# GART, Trifunctional purine biosynthetic protein adenosine-3, Homo sapiens (entries 1 to 243 of 1219)

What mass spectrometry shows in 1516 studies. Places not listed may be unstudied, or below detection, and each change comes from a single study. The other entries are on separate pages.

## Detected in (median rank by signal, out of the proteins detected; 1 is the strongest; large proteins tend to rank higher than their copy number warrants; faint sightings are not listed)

  cultured breast cell line | #25 of 6900 (1 study)
  skeletal muscle organoids | #10 of 920 (1 study)
  prostate tumor orthograft (Homo sapiens with Mus musculus) | #26 of 3000 (1 study)
  UT-7 cells | #49 of 5900 (1 study)
  JJN-3 cells | #60 of 8400 (1 study)
  HEL92.1.7 cells | #54 of 5800 (1 study)
  giant cell tumor of bone cells | #67 of 7000 (1 study)
  GSC456 glioblastoma stem cells | #72 of 7000 (1 study)
  SNU-C5 cells (Homo sapiens with Escherichia coli) | #110 of 9100 (1 study)
  osteosarcoma cells | #99 of 7100 (1 study)
  SNU-C5 cells | #110 of 8000 (1 study)
  low-grade serous ovarian cancer cells | #78 of 3400 (1 study)
  HaCaT cells (Homo sapiens with Human alphaherpesvirus 1) | #100 of 5800 (1 study)
  GP2d cells | #110 of 6200 (1 study)
  1BR3-hTERT cells | #130 of 7400 (1 study)
  LS180 cells | #160 of 11000 (1 study)
  SaOS-2 cells | #120 of 5400 (2 studies, 91 to 140)
  H1792 cells | #88 of 2900 (1 study)
  cancer cell lines | #140 of 6900 (2 studies, 86 to 200)
  SET-2 cells | #130 of 5900 (1 study)
  SCaBER cells | #130 of 5400 (1 study)
  Ewing sarcoma xenograft tumors (Homo sapiens with Mus musculus) | #130 of 5600 (1 study)
  Patu-T cells | #94 of 2800 (1 study)
  SW1990 cells | #150 of 7000 (1 study)
  SCC13 cells | #120 of 4400 (1 study)
  Hep3B2.1-7 cells | #150 of 6600 (1 study)
  COR-L24 cells | #170 of 8500 (1 study)
  MDA-MB-468 cells | #140 of 5600 (5 studies, 120 to 180)
  293T cells (Homo sapiens with Severe acute respiratory syndrome coronavirus 2) | #170 of 7600 (1 study)
  urothelial cells | #170 of 7500 (1 study)
  MOLT-4 cells | #150 of 5600 (2 studies, 100 to 190)
  urothelial cells (Homo sapiens with BK polyomavirus) | #170 of 7500 (1 study)
  SUIT-2.028 cells | #83 of 1700 (1 study)
  PSN1 cells | #190 of 8900 (1 study)
  Mast97 cells | #190 of 8700 (1 study)
  U1 cells (Homo sapiens with Human immunodeficiency virus 1) | #160 of 6400 (1 study)
  NCI-H929 cells | #190 of 8500 (1 study)
  NT2-D1 cells | #140 of 4800 (1 study)
  HEK293 Flp-In cells | #190 of 8400 (1 study)
  MDA-MB-231-LM2 cells | #160 of 5600 (1 study)
  293T cells | #150 of 5400 (2 studies, 130 to 180)
  renal proximal tubular epithelial cells | #180 of 7500 (1 study)
  MAST109 cells | #200 of 8700 (1 study)
  renal proximal tubular epithelial cells (Homo sapiens with BK polyomavirus) | #180 of 7500 (1 study)
  A673 cells | #170 of 5900 (2 studies, 81 to 250)
  Flp-In T-REx 293 cells | #200 of 8300 (1 study)
  ovarian clear cell carcinoma cells | #170 of 6100 (1 study)
  SIG-M5 cells | #170 of 5800 (1 study)
  SW1463 cells | #210 of 8600 (1 study)
  K562 cells | #180 of 5900 (24 studies, middle half 90 to 240)
  UM-UC-3 cells | #150 of 4100 (2 studies, 110 to 200)
  NALM-6 cells | #220 of 8100 (1 study)
  RERF-LC-KJ cells | #140 of 3300 (1 study)
  Kasumi-1 cells | #160 of 4500 (3 studies, 130 to 180)
  NCI-H1568 cells | #200 of 7200 (1 study)
  UPMM3 cells | #140 of 3200 (1 study)
  A549-hACE2 cells (Homo sapiens with Severe acute respiratory syndrome coronavirus 2) | #200 of 6700 (1 study)
  urothelial tumoroids | #150 of 3800 (1 study)
  KCNR cells | #230 of 8700 (1 study)
  mammary epithelial and breast cancer cell lines | #160 of 4300 (1 study)
  OCI-Ly1 cells | #220 of 7900 (1 study)
  H9 embryonic stem cells | #170 of 4600 (1 study)
  TEX cells | #210 of 6800 (1 study)
  intervertebral disc | #95 of 1400 (1 study)
  A549 cells (Homo sapiens with Simian adenovirus Y25 with Severe acute respiratory syndrome coronavirus 2) | #200 of 6400 (1 study)
  MD55A3 cells | #220 of 7700 (1 study)
  N/TERT keratinocytes | #180 of 4700 (1 study)
  LM2 cells | #220 of 7400 (1 study)
  naive pluripotent stem cells | #170 of 4300 (1 study)
  bladder cancer cell lines | #180 of 4900 (1 study)
  iPS cells | #150 of 3400 (5 studies, 140 to 480)
  A549-hACE2 cells | #220 of 6700 (1 study)
  1321N1 cells | #280 of 11000 (1 study)
  UPMM2 cells | #140 of 3000 (1 study)
  fibroblasts (Homo sapiens with human cytomegalovirus) | #220 of 6600 (1 study)
  D283 Med cells | #260 of 9600 (1 study)
  U937 cells | #200 of 5400 (6 studies, 150 to 380)
  SW480 and SW620 cells | #160 of 3700 (1 study)
  ME-1 cells | #210 of 5800 (1 study)
  MKN cells | #130 of 2200 (1 study)
  lymphoblastoid cells | #160 of 3600 (2 studies, 160 to 170)
  Flp-In 293 cells | #240 of 7700 (1 study)
  HFFF2 cells (Homo sapiens with Human betaherpesvirus 5) | #230 of 6800 (1 study)
  92-1 cells | #150 of 2900 (1 study)
  KG-1 cells | #220 of 6000 (1 study)
  WM-266-4 cells | #140 of 2500 (1 study)
  pancreatic cancer cells | #220 of 6300 (3 studies, 150 to 320)
  differentiated neural progenitor cells | #220 of 5900 (1 study)
  RC-K8 cells | #250 of 7800 (1 study)
  SK-N-SH cells (Homo sapiens with Severe acute respiratory syndrome coronavirus 2) | #200 of 4600 (1 study)
  B-ALL cells | #120 of 1800 (1 study)
  induced pluripotent stem cells | #240 of 7000 (20 studies, middle half 210 to 360)
  OKF6/TERT1 cells | #190 of 4100 (1 study)
  RT-112 cells | #150 of 2600 (2 studies, 65 to 230)
  H4 neuroglioma cells | #170 of 3500 (1 study)
  urothelial tumor cells | #180 of 3700 (1 study)
  endothelial cells | #200 of 4300 (1 study)
  H4 cells | #220 of 5100 (1 study)
  CD34+ hematopoietic stem/progenitor cells | #260 of 7000 (1 study)
  T-REx-293 cells | #260 of 7100 (2 studies, 100 to 410)
  KBM-7 cells | #270 of 7500 (1 study)
  SH-SY5Y cells | #260 of 7100 (16 studies, middle half 190 to 420)
  cervical squamous cell carcinoma cells | #250 of 6300 (1 study)
  PLB-985 cells | #240 of 5900 (1 study)
  MIA PaCa-2 cells | #220 of 5100 (13 studies, middle half 130 to 320)
  JeKo-1 cells | #230 of 5500 (1 study)
  Caco-2 cells (Homo sapiens with Severe acute respiratory syndrome coronavirus 2) | #220 of 5100 (4 studies, 180 to 380)
  THP-1 macrophages (Homo sapiens with Vaccinia virus) | #270 of 7200 (1 study)
  dermal microvascular endothelial cells | #260 of 6700 (2 studies, 180 to 340)
  KMS-34 cells | #220 of 4700 (1 study)
  SKM-1 cells | #240 of 6000 (1 study)
  KYSE-270 cells | #290 of 8300 (1 study)
  EOL-1 cells | #250 of 5900 (1 study)
  luminal progenitor cells | #250 of 5800 (1 study)
  GAMG cells | #270 of 7000 (2 studies, 200 to 340)
  HUVEC-CS cells | #250 of 5900 (1 study)
  A2780 cells | #250 of 6100 (4 studies, 180 to 390)
  HCCLM3 cells | #250 of 5800 (1 study)
  HL-60 cells | #220 of 4600 (6 studies, 140 to 540)
  LS1034 cells | #290 of 7900 (1 study)
  HCT116 cells | #240 of 5300 (33 studies, middle half 190 to 350)
  SiHa cells (Homo sapiens with Human papillomavirus type 16) | #210 of 3900 (1 study)
  RKO cells | #240 of 5200 (9 studies, middle half 200 to 310)
  hematopoietic stem cells | #200 of 3500 (1 study)
  embryonic stem cells | #280 of 7100 (6 studies, 200 to 630)
  BT-549 cells | #260 of 5900 (4 studies, 210 to 710)
  HT-1080 cells | #240 of 5000 (5 studies, 180 to 660)
  OCI cells | #180 of 2900 (1 study)
  RS4;11 cells | #260 of 5800 (1 study)
  lymphoma cell lines | #320 of 9100 (1 study)
  cultured cancer cells | #310 of 8300 (1 study)
  SNU-423 cells | #280 of 6600 (1 study)
  stem cell-derived cerebral organoids | #260 of 5600 (1 study)
  intervertebral disc (Homo sapiens with Mycobacterium tuberculosis) | #130 of 1400 (1 study)
  AC16 cells (Homo sapiens with Severe acute respiratory syndrome coronavirus 2) | #230 of 4400 (1 study)
  Ramos cells | #230 of 4500 (5 studies, 130 to 540)
  LM3 cells | #250 of 5300 (1 study)
  NIH:OVCAR-3 cells | #240 of 4900 (1 study)
  SW480 cells | #280 of 6500 (9 studies, middle half 180 to 360)
  SD-1 cells | #270 of 5700 (1 study)
  OCI-AML2 cells | #260 of 5200 (2 studies, 210 to 300)
  SUM159PT cells | #270 of 5600 (5 studies, 130 to 620)
  KG-1a cells | #280 of 6000 (1 study)
  embryoid bodies | #300 of 7200 (1 study)
  ML-2 cells | #270 of 5800 (1 study)
  JSQ-3 cells | #210 of 3300 (1 study)
  OV81.2 cells | #310 of 7200 (1 study)
  MM6 cells | #280 of 5900 (1 study)
  LP-1 cells | #330 of 8100 (1 study)
  MKL-1 cells (Homo sapiens with Merkel cell polyomavirus) | #230 of 3900 (1 study)
  colon cancer cells | #290 of 6100 (1 study)
  KM12L4a cells | #280 of 5600 (1 study)
  HMy2.C1R cells | #330 of 7700 (1 study)
  SK-MEL-147 cells | #330 of 8000 (1 study)
  OCI-AML5 cells | #290 of 5900 (1 study)
  iPSC-derived neural cells | #340 of 8300 (1 study)
  HEK293T cells | #270 of 5100 (48 studies, middle half 130 to 350)
  CCRF-CEM cells | #230 of 3600 (1 study)
  HAP1 cells | #320 of 7000 (12 studies, middle half 250 to 420)
  A-498 cells | #280 of 5300 (2 studies, 220 to 340)
  PEER cells | #220 of 3400 (1 study)
  HEK293 cells | #280 of 5300 (54 studies, middle half 160 to 370)
  A431/CCKBR cells | #230 of 3500 (1 study)
  A549-ACE2 cells (Homo sapiens with Severe acute respiratory syndrome coronavirus 2) | #290 of 5700 (3 studies, 200 to 890)
  H226 cells | #220 of 3100 (1 study)
  CHLA-266 cells | #200 of 2700 (1 study)
  SeAx cells | #230 of 3500 (1 study)
  osteoblasts | #330 of 7100 (1 study)
  HCC827 cells | #260 of 4500 (2 studies)
  A549 cells (Homo sapiens with Influenza B virus) | #280 of 5300 (1 study)
  Expi293F cells | #230 of 3400 (1 study)
  C1R cells | #190 of 2200 (1 study)
  Mono-Mac-6 cells | #310 of 6000 (1 study)
  RD cells (Homo sapiens with Enterovirus A71) | #200 of 2600 (1 study)
  ALL-SIL cells | #230 of 3300 (1 study)
  pericytes (Homo sapiens with Human immunodeficiency virus 1 with Severe acute respiratory syndrome coronavirus 2) | #320 of 6500 (1 study)
  Panc 10.05 cells | #300 of 5500 (1 study)
  DKFZ-BT40 cells | #300 of 5600 (1 study)
  Burkitt lymphoma tumor | #280 of 4900 (1 study)
  T47D cells | #260 of 4300 (8 studies, middle half 210 to 890)
  WaGa cells (Homo sapiens with Merkel cell polyomavirus) | #260 of 4200 (1 study)
  QBI-293 cells | #340 of 7000 (1 study)
  DAOY cells | #310 of 5900 (2 studies, 270 to 360)
  imBMEP-A cells | #240 of 3500 (1 study)
  OCI-AML3 cells | #270 of 4300 (3 studies, 200 to 470)
  AML cells | #320 of 5800 (4 studies, 64 to 1700)
  neuroepithelial stem cells | #240 of 3200 (1 study)
  HPB-ALL cells | #240 of 3200 (1 study)
  tumor pericytes | #320 of 5600 (1 study)
  HEK293T cells (Homo sapiens with Severe acute respiratory syndrome coronavirus 2) | #310 of 5200 (1 study)
  Jurkat cells | #320 of 5600 (19 studies, middle half 250 to 450)
  kidney tubular epithelial cells | #410 of 9200 (1 study)
  iPSC-derived neuronal cells | #380 of 7600 (1 study)
  P12-ICHIKAWA cells | #250 of 3300 (1 study)
  UPMD2 cells | #240 of 3200 (1 study)
  PC-3 cells | #310 of 5200 (9 studies, middle half 290 to 440)
  mesenchymal stem cells | #340 of 6300 (3 studies, 320 to 710)
  MM.1S cells | #320 of 5600 (8 studies, middle half 230 to 390)
  trophectoderm-like cells | #400 of 8600 (1 study)
  Ewing sarcoma cells | #370 of 7300 (1 study)
  CHME3 cells | #270 of 3800 (1 study)
  triple-negative breast cancer cells | #210 of 2300 (1 study)
  HBEC3-KT cells | #300 of 4600 (1 study)
  LS174T cells | #300 of 4700 (2 studies, 280 to 320)
  SW620 cells | #310 of 5000 (6 studies, 170 to 620)
  BT40 cells | #300 of 4600 (1 study)
  PL-21 cells | #330 of 5700 (1 study)
  C-28/I2 cells | #280 of 3800 (1 study)
  KARPAS-45 cells | #260 of 3400 (1 study)
  SK-MEL-2 cells | #360 of 6600 (1 study)
  MOLM-13 cells | #310 of 4800 (4 studies, 240 to 440)
  pericytes | #370 of 6500 (1 study)
  MOLT-16 cells | #270 of 3400 (1 study)
  Huh7 cells (Homo sapiens with Severe acute respiratory syndrome coronavirus 2) | #350 of 5900 (2 studies, 210 to 500)
  A549-ACE2 cells | #350 of 5700 (3 studies, 190 to 840)
  OPM-2 cells | #420 of 8100 (1 study)
  U2OS cells | #320 of 4800 (20 studies, middle half 170 to 530)
  BJ-5ta cells | #370 of 6400 (1 study)
  LNCaP-abl cells | #200 of 1900 (1 study)
  2102Ep cells | #270 of 3200 (1 study)
  451Lu cells | #300 of 4000 (1 study)
  HPDE cells | #240 of 2500 (1 study)
  Panc-1 cells | #350 of 5600 (8 studies, middle half 320 to 440)
  MEL202 R625G-DEG cells | #420 of 7900 (1 study)
  NB4 cells | #330 of 4900 (2 studies, 320 to 350)
  mesangial cells | #390 of 6800 (1 study)
  NUGC cells | #230 of 2200 (1 study)
  THP-1 cells (Homo sapiens with Semliki Forest virus) | #340 of 4900 (1 study)
  HPNE cells | #340 of 4900 (1 study)
  hTERT RPE-1 cells | #410 of 7100 (3 studies, 150 to 660)
  vertebra bone marrow | #360 of 5400 (1 study)
  WM239A cells | #410 of 7200 (1 study)
  WPMY-1 cells | #270 of 3100 (1 study)
  NCH82 cells | #250 of 2600 (1 study)
  RMG-1 cells | #250 of 2500 (1 study)
  gastric cancer cell lines | #420 of 7500 (1 study)
  acute myeloid leukemia cells | #320 of 4300 (1 study)
  MCF7 and T47D cells | #420 of 7400 (1 study)
  NCI-H838 cells | #280 of 3100 (1 study)
  placenta barrier model | #410 of 7000 (1 study)
  trophoblast stem cells | #360 of 5200 (2 studies)
  pericytes (Homo sapiens with Severe acute respiratory syndrome coronavirus 2) | #400 of 6500 (1 study)
  A375 cells | #380 of 5600 (16 studies, middle half 230 to 460)